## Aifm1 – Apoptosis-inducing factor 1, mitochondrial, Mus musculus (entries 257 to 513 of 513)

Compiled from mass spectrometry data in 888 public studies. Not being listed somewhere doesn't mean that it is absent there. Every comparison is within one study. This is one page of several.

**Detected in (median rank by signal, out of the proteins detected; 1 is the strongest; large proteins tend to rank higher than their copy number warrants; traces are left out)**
- cortical astrocytes | #1000 of 3900 (2 studies, 740 to 1300)
- MIN6 cells | #1200 of 5600 (2 studies, 1000 to 1400)
- ventral tegmental area | #920 of 3200 (1 study)
- LSK hematopoietic stem and progenitor cells | #640 of 1500 (1 study)
- bone marrow pro/pre-B cells | #1100 of 4200 (1 study)
- retina | #920 of 3100 (15 studies, middle half 760 to 1200)
- activated splenocytes | #1200 of 5000 (1 study)
- cortical neurons (Mus musculus with West Nile virus) | #1200 of 4800 (1 study)
- activated CD4+ T cells | #1200 of 4600 (2 studies, 970 to 1300)
- corpus callosum | #1200 of 5100 (2 studies, 970 to 1500)
- hypothalamus | #1300 of 6000 (7 studies, 930 to 2200)
- cortical GFP-negative cells | #1100 of 3900 (2 studies, 970 to 1200)
- lung tumor | #1200 of 5000 (2 studies, 1000 to 1500)
- prostate | #980 of 3100 (2 studies, 960 to 1000)
- nucleus accumbens | #1100 of 3600 (2 studies, 1000 to 1200)
- sciatic nerve | #1400 of 6400 (5 studies, 1100 to 1700)
- colon (Mus musculus with Citrobacter rodentium) | #1200 of 4700 (1 study)
- brainstem | #1000 of 3300 (1 study)
- cerebral cortex | #1200 of 4500 (15 studies, middle half 840 to 1400)
- back skin | #1100 of 3600 (1 study)
- head | #1400 of 5800 (1 study)
- pancreatic islets | #1400 of 5900 (5 studies, 1100 to 2200)
- superior mesenteric artery | #900 of 2400 (1 study)
- 3T3-L1 adipocytes | #1000 of 3000 (1 study)
- T-cell blasts | #1200 of 4100 (1 study)
- cortical neurons | #1400 of 5200 (8 studies, middle half 880 to 1600)
- spinal cord | #1100 of 3300 (4 studies, 1000 to 1200)
- Th2 cells | #1600 of 7200 (2 studies)
- cultured microglia | #1600 of 7000 (1 study)
- paw skin | #1600 of 6900 (2 studies, 1400 to 1800)
- hippocampal neurons | #1700 of 7300 (2 studies, 1600 to 1700)
- cortex | #1300 of 4200 (3 studies, 1100 to 1300)
- aortic arch | #860 of 1900 (2 studies, 590 to 1100)
- Neuro-2a cells | #1600 of 6900 (3 studies, 1300 to 1800)
- pericytes | #1400 of 5000 (1 study)
- motor cortex | #900 of 2100 (1 study)
- forebrain excitatory neurons | #1400 of 4700 (1 study)
- RIL-175 cells | #880 of 1900 (1 study)
- pancreatic cancer organoids | #1500 of 5100 (1 study)
- cortical thymic epithelial cells | #1100 of 2900 (1 study)
- neocortex | #1500 of 5100 (1 study)
- cortico-hippocampal neurons | #1300 of 3800 (1 study)
- nucleus pulposus | #1400 of 4300 (1 study)
- calvarial osteoblasts | #1500 of 4800 (1 study)
- Hoxb8-FL cells | #1100 of 2600 (1 study)
- hepatocellular carcinoma tumor | #700 of 1100 (1 study)
- skin | #1100 of 2700 (3 studies, 830 to 2000)
- pre-B cells | #1200 of 3000 (2 studies, 1100 to 1300)
- mammary xenograft tumor (Homo sapiens with Mus musculus) | #2000 of 8100 (1 study)
- bone marrow neutrophils | #1400 of 4000 (3 studies, 1200 to 2000)
- CT26 cells | #1000 of 2100 (1 study)
- dorsal root ganglion macrophages | #970 of 1900 (1 study)
- primary neurons | #2200 of 9200 (1 study)
- inhibitory forebrain neurons | #1400 of 3800 (1 study)
- bone marrow-derived macrophages (Mus musculus with Mycobacterium avium) | #1100 of 2100 (1 study)
- γδT17 cells | #1800 of 6100 (1 study)
- round spermatids | #1900 of 6100 (2 studies, 1600 to 2200)
- medial forebrain bundle | #940 of 1500 (1 study)
- splenic CD4+ T cells | #1000 of 1700 (1 study)
- ventral mesencephalon | #950 of 1500 (1 study)
- caudate putamen | #950 of 1500 (1 study)
- activated T cells | #1200 of 2300 (1 study)
- urine | #1200 of 2000 (1 study)
- synovial fluid cells | #1500 of 3100 (1 study)
- medial prefrontal cortex | #1300 of 2400 (1 study)
- TtT/GF cells | #1200 of 2000 (1 study)
- forepaw | #1600 of 3500 (1 study)
- NSC-34 cells | #2100 of 6300 (1 study)
- reticulocytes | #1300 of 2000 (1 study)
- spleen T cells | #1600 of 3300 (1 study)
- hippocampal slice culture | #1200 of 1800 (1 study)
- monocytic MDSCs | #1300 of 1900 (1 study)
- cardiac endothelial cells | #1400 of 2100 (1 study)
- hippocampal CA pyramidal cell layer | #1900 of 3800 (1 study)
- dentate gyrus granule cell layer | #2000 of 3700 (1 study)
- tail tendon | #1600 of 2300 (1 study)
- bone marrow inflammatory monocytes | #2700 of 6700 (1 study)
- mast cells | #2900 of 6600 (1 study)
- lens | #2200 of 3200 (1 study)
- hippocampal graft (Homo sapiens with Mus musculus) | #3800 of 7600 (1 study)

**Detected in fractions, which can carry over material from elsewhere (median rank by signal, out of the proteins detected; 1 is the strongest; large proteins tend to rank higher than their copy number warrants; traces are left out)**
- brown adipocytes, mitochondria | #63 of 3200 (1 study)
- kidney, integral membranes | #53 of 1700 (1 study)
- GT1-7 cells, light organelle pellet | #90 of 3500 (1 study)
- heart, integral membranes | #52 of 1100 (1 study)
- GT1-7 cells, mitochondria | #100 of 3400 (1 study)
- primary hepatocytes, culture medium | #100 of 2900 (1 study)
- primary hepatocytes, insoluble fraction | #100 of 2200 (1 study)
- kidney, mitochondria | #74 of 1100 (2 studies, 58 to 89)
- heart, membranes | #130 of 3800 (2 studies, 120 to 150)
- kidney, extracted fraction | #100 of 2300 (1 study)
- heart, decellularized extracellular matrix | #110 of 2600 (1 study)
- brown adipose tissue, mitochondria | #75 of 1100 (7 studies, 49 to 96)
- intestinal organoids, mitochondria | #120 of 2700 (1 study)
- liver, cytoplasm | #210 of 6600 (1 study)
- liver, mitochondria | #110 of 1600 (9 studies, middle half 87 to 140)
- heart left ventricle, soluble fraction | #170 of 3800 (1 study)
- skeletal muscle, integral membranes | #92 of 1100 (1 study)
- kidney tubular epithelial cells, mitochondria | #110 of 1400 (1 study)
- gonadal white adipocytes, culture medium | #280 of 6900 (1 study)
- mesothelial cells, membranes | #280 of 6000 (1 study)
- lung, integral membranes | #170 of 2200 (1 study)
- urinary bladder, integral membranes | #170 of 1800 (1 study)
- heart, mitochondria | #130 of 990 (14 studies, middle half 93 to 160)
- bone marrow, membranes | #400 of 8500 (1 study)
- skeletal muscle, mitochondria | #130 of 800 (2 studies)
- spleen, integral membranes | #230 of 2200 (1 study)
- gastrocnemius muscle, soluble fraction | #340 of 4300 (1 study)
- liver, membranes | #320 of 3500 (1 study)
- liver, nuclear extract | #470 of 6500 (1 study)
- brain, mitochondria | #300 of 2400 (3 studies, 250 to 340)
- small intestinal epithelial cells, membranes | #500 of 6400 (1 study)
- RAW264.7 cells, phagosomes | #350 of 2800 (1 study)
- bone marrow-derived dendritic cells, phagosomes | #320 of 2300 (1 study)
- prefrontal cortex, synaptic membranes | #380 of 3100 (1 study)
- forebrain, integral membranes | #310 of 1900 (1 study)
- hepatic stellate cells, membranes | #440 of 3900 (1 study)
- intestine, integral membranes | #320 of 1900 (1 study)
- retina, membranes | #470 of 4200 (1 study)
- embryonic stem cells, nucleus | #620 of 6700 (1 study)
- brain microvessels, microvascular fragments | #740 of 9100 (1 study)
- frontal cortex, synaptosomes | #430 of 3000 (1 study)
- striatum, synaptic mitochondria | #260 of 1000 (1 study)
- hippocampus, autophagic vesicles | #340 of 1800 (1 study)
- brain, membranes | #500 of 3700 (4 studies, 290 to 610)
- skeletal muscle, myofibrillar fraction | #270 of 1100 (1 study)
- cerebellum, synaptic membranes | #460 of 3000 (1 study)
- embryonic stem cells, nuclear extract | #540 of 3800 (1 study)
- cerebral cortex, synaptoneurosomes | #640 of 5500 (2 studies, 460 to 830)
- embryonic fibroblasts, membranes | #540 of 3700 (1 study)
- liver, extracellular matrix | #480 of 2800 (1 study)
- skeletal muscle, soluble fraction | #500 of 3100 (1 study)
- retina photoreceptor segments, photoreceptor segments | #500 of 3000 (1 study)
- striatum, synaptosomes | #600 of 4300 (2 studies, 180 to 1000)
- synaptosomes | #440 of 2300 (2 studies, 340 to 550)
- hippocampus, synaptic membranes | #500 of 2900 (1 study)
- splenic dendritic cells, intracellular compartment | #360 of 1500 (1 study)
- striatum, synaptic membranes | #500 of 2700 (2 studies, 430 to 560)
- cerebral cortex, synaptosomes | #800 of 6400 (2 studies, 500 to 1100)
- kidney, nuclear extract | #860 of 7200 (1 study)
- reprogrammed hepatocytes, culture medium | #420 of 1700 (1 study)
- hippocampus, synaptosomes | #720 of 4800 (5 studies, 520 to 1200)
- pancreas, soluble fraction | #670 of 4000 (1 study)
- hippocampus, FACS-sorted mossy fiber synaptosomes | #530 of 2400 (1 study)
- skeletal muscle, insoluble fraction | #460 of 1800 (1 study)
- induced regulatory T cells, cell surface | #530 of 2400 (1 study)
- iKras PDAC cells, OOPS organic phase | #590 of 2600 (1 study)
- C2C12 cells, cytoplasm | #990 of 6900 (1 study)
- Engelbreth-Holm-Swarm sarcoma, extracellular matrix | #480 of 1600 (1 study)
- C2C12 cells, nucleus | #940 of 5800 (1 study)
- primary myoblasts, cytoplasm | #780 of 3800 (1 study)
- brain and spinal cord, myelin | #850 of 4400 (1 study)
- brain, synaptoneurosomes | #850 of 4300 (1 study)
- striatum synaptosomes, synaptosomes | #670 of 2500 (1 study)
- brain, synaptic vesicles | #800 of 3100 (1 study)
- stem cells, chromatin | #1000 of 4300 (1 study)
- hippocampus, P2 membrane fraction | #840 of 2900 (1 study)
- liver, nucleus | #830 of 2800 (1 study)
- MH-S cells, extracellular vesicles | #1100 of 4300 (1 study)
- astrocytes, culture medium | #980 of 3400 (1 study)
- embryonic stem cells, cytosol | #980 of 3300 (1 study)
- spinal cord, insoluble fraction | #1100 of 3800 (1 study)
- lung, nuclear extract | #1600 of 7400 (1 study)
- inferior colliculus, synaptosome-enriched P2 fraction | #1300 of 4700 (1 study)
- cortical neuron soma, soma | #1500 of 5800 (1 study)
- pluripotent stem cells, chromatin | #1500 of 5600 (1 study)

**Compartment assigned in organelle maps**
- mitochondrion | cortical neurons, E14TG2a cells, RAW264.7 cells

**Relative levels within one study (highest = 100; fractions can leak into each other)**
- germinal vesicle oocytes 100, metaphase II oocytes 98, 1-cell embryo 85, 2-cell embryo 54, down to 4-cell embryo 42
- right ventricle 100, left ventricle 79, right atrium 50, left atrium 49
- kidney 100, liver 81, brain 27
- kidney 100, lung 17, spleen 5, thymus 5
- BV-2 cells 100, cultured microglia 27, microglia 17
- kidney 100, liver 92, brain 30
- heart 100, kidney 50, liver 42, stomach 36, down to bone marrow 10
- dorsal spinal cord 100, dorsal root ganglion 67, sciatic nerve 53, paw skin 36
- fractions of neural stem cells: nucleus 100, whole 86, cytosol 37
- fractions of 4T1 cells: motile vesicles 100, 2800 g pellet 88, blebbisomes 64, large extracellular vesicles 20, down to small extracellular vesicles 3

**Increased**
- aorta segments of adult male Ldlr-/- mice; angiotensin II infusion vs saline: 1.5× (n=48)
- brain of C57BL/6J mice; 4 weeks vs 1 week of age: 1.9× (n=9)
- brown adipose tissue of mice; 12 weeks high-fat diet vs chow diet, in wild type: 1.3× (n=4)
- decellularized extracellular matrix of colon from mice; DSS colitis day 80 vs healthy: 1.9× (n=5)
- mouse embryonic fibroblasts and early iPSC colonies during reprogramming with Yamanaka factors; CYLD-deficient vs wild-type, day 3 of reprogramming: 1.6× (n=3)
- mouse embryonic fibroblasts and early iPSC colonies during reprogramming with Yamanaka factors; CYLD-deficient vs wild-type, day 4 of reprogramming: 1.5× (n=3)
- hearts of C57BL/6J mice; Ant1 knockout vs wild type: 2.2× (n=3)
- kidney of C57BL/6J mice; 4 weeks vs 1 week of age: 3.1× (n=10)
- liver of C57BL/6J mice; 4 weeks vs 1 week of age: 1.7× (n=10)
- liver of mice; liver-specific Lonp1 knockout vs wild type: 1.7× (n=3)
- oocytes isolated from mouse ovaries; postnatal day 10 vs day 5: 1.5× (n=6)
- primary hepatocytes isolated from liver of adult male C57BL/6NTac mice and 2D-cultured vs liver of adult male C57BL/6NTac mice; 24 h 2D culture of primary hepatocytes vs whole liver: 2.6× (n=8)
- subcutaneous white adipose tissue of male C57BL/6J mice; cold (5 °C) vs thermoneutral (30 °C), 3 weeks: 3.2× (n=5)

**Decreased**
- 3T3-L1 adipocytes differentiated in culture; Lactobacillus reuteri lysate vs untreated, day 8 of differentiation: 1.5× (n=4)
- blastocysts from C57BL/6J female x PWK/PhJ male mice, cultured in vitro from 8-cell embryos vs full-grown oocytes of C57BL/6J female mice; blastocyst vs full-grown oocyte: 3.2× (n=2)
- isolated colonic epithelial cells of mice; Citrobacter rodentium infection (14 days) vs uninfected, in epithelial Dhps-deleted mice: 1.5× (n=3)
- EpCAM+ colonic epithelial cells sorted from distal colon of C57BL/6 mice; wild-type C. rodentium-attached cells (6 dpi) vs uninfected: 1.6× (n=3)
- EpCAM+ colonic epithelial cells sorted from distal colon of C57BL/6 mice; CRM12 C. rodentium-attached cells (6 dpi) vs uninfected: 1.4× (n=3)
- in vitro activated cytotoxic T lymphocytes from mouse, maintained in IL-2; Usp30 knockout vs wild type, IL-2 maintained: 2.2× (n=4)
- in vitro activated cytotoxic T lymphocytes from mouse, maintained in IL-2; Usp30 knockout vs wild type, both restimulated with anti-CD3 for 4.5 h: 2.6× (n=4)
- in vitro activated cytotoxic T lymphocytes from mouse, maintained in IL-2; Usp30 knockout vs wild type, both restimulated with anti-CD3 for 4.5 h plus cycloheximide: 3.3× (n=4)
- mouse embryonic stem cells (E14TG2a) differentiated towards epiblast-like cells; 72 h of epiblast-like cell induction vs untreated: 1.6× (n=4)
- mouse E14Tg2a embryonic stem cells; serum/LIF steady state vs 2iL ground state: 1.6× (n=3)
- female 1.8 XX mouse embryonic stem cells; XO vs XX wild type: 2.1× (n=6)
- epiblast-like cells differentiated for 48 h from mouse J1 embryonic stem cells vs naive mouse J1 embryonic stem cells cultured in 2i/LIF; epiblast-like cells (48 h differentiation) vs naive embryonic stem cells, both wild type: 1.6× (n=3)
- epididymal visceral white adipose tissue of mice; 8 weeks high-fat diet vs 8 weeks regular chow: 2.6× (n=5)
- epididymal visceral white adipose tissue of mice; 4 weeks high-fat diet then 4 weeks chow vs 8 weeks regular chow: 2.4× (n=5)
- mouse embryonic stem cell-derived gastruloids; 72 h vs 0 h: 1.5× (n=3)
- mouse embryonic stem cell-derived gastruloids; 96 h vs 0 h: 1.6× (n=3)
- hearts of 26-day-old Bud23 fl/fl mice; Bud23 knockout (Mck-Cre) vs Cre-negative littermate control: 1.6× (n=3)
- heart mitochondria isolated from 17-week-old mice; Clpp knockout vs wild type: 2.8× (n=3)
- heart tissue of mice; heterozygous Chchd10 mutant knock-in vs wild type: 1.8× (n=4)
- NP-40 soluble fraction of left ventricles of 14-17 week old mice; Rbm20 P635L knock-in vs wild type: 1.5× (n=6)
- NP-40 soluble fraction of left ventricles of 14-17 week old mice; Rbm20 R636Q knock-in vs wild type: 1.8× (n=6)
- immortalized bone-marrow-derived macrophages from mice; Pam3CSK4 (100 ng/mL, 6 h) vs untreated: 2.1× (n=3)
- immortalized bone-marrow-derived macrophages from mice; Pam3CSK4 priming then transfected Kdo2-lipid A vs untreated: 2.9× (n=3)
- immortalized bone-marrow-derived macrophages from mice; Pam3CSK4 priming then transfected lipid IVa vs untreated: 2.7× (n=3)
- inguinal white adipose tissue of adult male C57BL/6J mice; high-fat diet-induced obesity vs chow-fed control: 2× (n=5)
- kidney of adult mice; unilateral ureteral obstruction vs sham operation: 4.7× (n=5)
- liver of LAP-tTA/tetO-MYC mice; MYC-driven hepatocellular carcinoma (MYC on) vs normal liver (MYC off): 1.9× (n=9)
- liver of adult C57BL/6 mice; NRF1 knockout vs control: 1.5× (n=12)
- livers of adult female mice after 24 h fasting; hepatocyte Tsc1 knockout with RagA GTP vs wild type: 1.3× (n=4)
- cytoplasmic fraction of livers from 3-month-old C57BL/6 mice; hepatocyte-specific Atg7 knockout vs control: 1.5×
- allograft tumors of mouse melanoma cells grown in C57BL/6 mice; Ndufs4 knockout vs non-targeting control: 1.4× (n=4)
- right ventricle of mice; Pkp2 conditional knockout vs control: 1.5× (n=5)
- 24 h urine collections from adult LRP2(fl/fl);apoE-Cre mice; proximal tubule megalin deletion vs Cre-negative control, before cardiac arrest and CPR: 3.8× (n=2)
- visceral white adipose tissue of adult male C57BL/6 mice; high-fat diet in low responders vs control diet: 1.6× (n=6)

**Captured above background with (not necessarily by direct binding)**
- streptavidin pull-downs of biotinylated proteins from isolated cortical blood vessels of adult mice with astrocyte-specific AAV expression; astrocyte TurboID endfoot pull-down vs tdTomato control pull-down, both PBS-injected: quantified only in TurboID PBS (n=3)
- affinity pull-downs from cultured mouse cells; TUBA4A pull-down vs GFP alone: quantified only in TUBA4A bait (n=8)
- anti-FLAG pull-downs from Atg7 knockout mouse embryonic fibroblasts; ATG7(2) pull-down vs empty vector pull-down: 7.1× (n=3)
- hearts of adult mice; anti-Yap IP vs IgG control IP: quantified only in Yap IP (n=8)
- anti-human alpha-1 antitrypsin immunoprecipitates from livers of male C57BL/6J mice; anti-Z-AAT immunoprecipitation in PiZ mice vs in wild-type mice: quantified only in AAT IP PiZ (n=4)
- anti-HA pull-downs from IFN-γ-stimulated mGBP2-knockout mouse embryonic fibroblasts; HA-mGBP2 pull-down vs empty vector pull-down, both infected with Toxoplasma gondii ME49 for 2 h: 40× (n=5)
- Cplx4 peptide affinity purifications from detergent extracts of adult mouse retina; wild-type Cplx4 peptide pull-down vs SNARE-binding-deficient mutant Cplx4 peptide pull-down: 3.1× (n=6, technical repeats)

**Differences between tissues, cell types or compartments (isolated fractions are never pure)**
- extracellular vesicles from mouse 4T1 breast cancer cells; MoVes vs small EVs: 38× higher (n=3)
- extracellular vesicles from mouse 4T1 breast cancer cells; MoVes vs large EVs: 4.3× higher (n=3)
- Mus musculus; brain capillary fraction vs whole brain lysate: 2× higher (n=4)
- Mus musculus; isolated brain endothelial cells vs full brain tissue: 2× higher (n=4)
- Mus musculus; cerebellum vs frontal cortex: 1.5× higher (n=8)
- Mus musculus; dorsal spinal cord vs dorsal root ganglia: 1.5× higher (n=6)
- Mus musculus; heart vs skeletal muscle: 1.7× higher (n=4)
- Mus musculus; kidney vs brain: 3.7× higher (n=2)
- Mus musculus; kidney vs brain: 3.2× higher (n=2)
- Mus musculus nuclear extract; kidney vs liver, ZT4: 2.1× lower (n=3)
- Mus musculus; abscess vs cortex, 4 days post infection: 4.1× lower (n=3)
- heart tissue of mice; left atrium vs left ventricle: 1.6× lower (n=3)
- Mus musculus; liver vs brain: 3× higher (n=2)
- Mus musculus; lung vs kidney: 6.7× lower (n=3)
- Mus musculus nuclear extract; lung vs liver, ZT7: 2.2× lower (n=3)
- Mus musculus nuclear extract; lung vs liver, ZT10: 4.3× lower (n=3)
- mouse neural stem cells; nucleus vs cytosol: 2.2× higher (n=4)
- Mus musculus; outer nuclear layer vs photoreceptor segments, in control mice: 8.2× lower (n=6)
- heart tissue of mice; right atrium vs right ventricle: 2× lower (n=3)
- Mus musculus; epithelial cell-enriched fraction vs whole jejunum tissue: 1.8× higher (n=9)
- Mus musculus T-cell blasts; TIS vs parental cell lysate: 13× lower (n=3)
- Mus musculus T-cell blasts; TIS vs parental cell lysate: 16× lower (n=3)
- Mus musculus T-cell blasts; exosomes vs parental cell lysate: 3.5× lower (n=3)

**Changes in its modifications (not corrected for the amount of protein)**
- S121 phosphorylation (Q9Z0X1): mouse 3T3-L1 adipocytes differentiated in culture; chronic insulin vs untreated, both insulin-stimulated: 3.3× lower (n=4)
- T520 phosphorylation (Q9Z0X1): mouse Ba/F3 pro-B cells expressing JAK2; ruxolitinib and EPO vs EPO alone, wild-type JAK2: 2× lower (n=4)
- T525 phosphorylation (Q9Z0X1): mouse 3T3-L1 adipocytes differentiated in culture; insulin (100 nM, 10 min) vs no insulin, in control cells: quantified only in control insulin (n=6)